Homo sapiens ADCY5 Adenylate cyclase type 5 [O95622]

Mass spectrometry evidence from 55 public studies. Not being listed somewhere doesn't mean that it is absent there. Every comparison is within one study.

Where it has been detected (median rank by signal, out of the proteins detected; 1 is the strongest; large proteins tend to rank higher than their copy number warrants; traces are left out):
* cardiac organoids — rank 970 of 5200 (2 studies, 450 to 1500)
* substantia nigra — rank 1300 of 5000 (2 studies, 680 to 1900)
* interventricular septum — rank 1600 of 5400 (1 study)
* heart left ventricle — rank 1900 of 5500 (3 studies, 1900 to 2100)
* right atrial appendage — rank 1700 of 3900 (1 study)
* iPSC-derived cardioids — rank 1800 of 4600 (1 study)
* perirhinal cortex — rank 1900 of 4900 (1 study)
* heart — rank 1900 of 4300 (2 studies)
* iPSC-derived cardiomyocytes — rank 2200 of 6000 (3 studies, 2100 to 3700)
* thoracic aorta — rank 2400 of 6800 (1 study)
* left ventricle myocardium — rank 1500 of 2700 (1 study)
* subcutaneous adipose tissue — rank 1900 of 3900 (1 study)
* right ventricle myocardium — rank 1600 of 2600 (1 study)
* prefrontal cortex — rank 2900 of 8500 (1 study)
* iPSC-derived cortical neurons — rank 2200 of 4600 (1 study)
* left ventricle — rank 2300 of 5000 (5 studies, 1800 to 2800)
* stem cell-derived cardiomyocyte aggregates — rank 2000 of 4000 (1 study)
* right atrium — rank 2500 of 5200 (2 studies, 2200 to 2800)
* myocardium — rank 2700 of 6000 (1 study)
* white matter — rank 3000 of 6900 (1 study)
* cardiac microtissue — rank 2200 of 3300 (1 study)
* temporal cortex — rank 2900 of 5300 (1 study)
* skin tumor — rank 3300 of 6500 (1 study)
* left atrium — rank 3000 of 5300 (1 study)
* entorhinal cortex — rank 2900 of 4800 (1 study)
* cerebral cortex — rank 3200 of 5500 (2 studies, 3100 to 3300)
* colon organoids — rank 3800 of 7400 (1 study)
* hippocampus — rank 3100 of 4800 (1 study)
* breast — rank 3800 of 7300 (1 study)
* NCI-H660 cells — rank 5100 of 9500 (1 study)
* induced neurons — rank 4800 of 8000 (2 studies, 2700 to 6900)
* medulloblastoma — rank 5100 of 8200 (1 study)
* MCF7 cells — rank 5200 of 8600 (1 study)
* medulloblastoma tumor — rank 5200 of 8300 (1 study)
* iPSC-derived macrophages — rank 5700 of 9100 (1 study)

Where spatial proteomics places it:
* plasma membrane — iNeurons

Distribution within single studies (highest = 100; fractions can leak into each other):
* biliary tract cancer cell lines 100, ovary cancer cell lines 92, prostate cancer cell lines 88, bone cancer cell lines 75, down to haematopoietic and lymphoid cancer cell lines 30

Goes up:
* 10-week cortical organoids differentiated from human induced pluripotent stem cells vs human induced pluripotent stem cells (UCLiOO017-A-1 line); cortical organoids (IDMA medium) vs undifferentiated iPSCs: quantified only in IDMA organoid (n=3)
* 10-week cortical organoids differentiated from human induced pluripotent stem cells vs human induced pluripotent stem cells (UCLiOO017-A-1 line); cortical organoids (BrainPhys medium) vs undifferentiated iPSCs: quantified only in BrainPhys organoid (n=3)
* human hiPSC-derived Ngn2-induced neurons vs human hiPSCs; Ngn2-induced neurons (18 days) vs hiPSCs: 3.6× (n=2)
* human iPSC-derived cells carrying doxycycline-inducible NGN2, cultured feeder-free; day 14 of neuronal induction vs undifferentiated iPSCs: quantified only in Day 14 neurons (n=3)
* human iPSC-derived cardiomyocytes; day 60 vs day 5 of maturation, cTnC D65A mutant: quantified only in D65A day 60 flat (n=3)
* human KOLF2.1J iPSCs differentiated into neurons in culture; day 21 of neuronal differentiation vs undifferentiated iPSCs: 2.5× (n=5)
* human KOLF2.1J iPSCs differentiated into neurons in culture; day 28 of neuronal differentiation vs undifferentiated iPSCs: 2.9× (n=5)
* immortalized human KM155C25 skeletal muscle satellite cells; differentiation day 4 (96 h) vs proliferating myoblasts (day -1): 1.4× (n=3)
* human MCF7 breast cancer cells; STARD7 shRNA knockdown vs control shRNA: 4.6× (n=3)

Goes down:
* surgically resected breast tissue from patients with triple-negative breast cancer; triple-negative breast tumor vs matched adjacent non-tumor tissue: 4.1× (n=9)
* in vitro differentiated human SGBS adipocytes; 10 µM TCBPA vs DMSO (8 days): quantified only in DMSO 8 days (n=4)

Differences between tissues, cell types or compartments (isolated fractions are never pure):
* extracellular vesicles isolated by density gradient from postmortem brain tissue of individuals with Alzheimer's disease; density fraction 4 (endo-lysosomal-enriched EVs) vs fraction 1 (plasma membrane-enriched EVs): 2.5× higher (n=8)

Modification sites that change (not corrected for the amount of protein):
* K1026 ubiquitylation (GlyGly on lysine) (O95622): left atrial appendage tissue of patients undergoing cardiac valve surgery; atrial fibrillation vs sinus rhythm: 2× higher (n=3)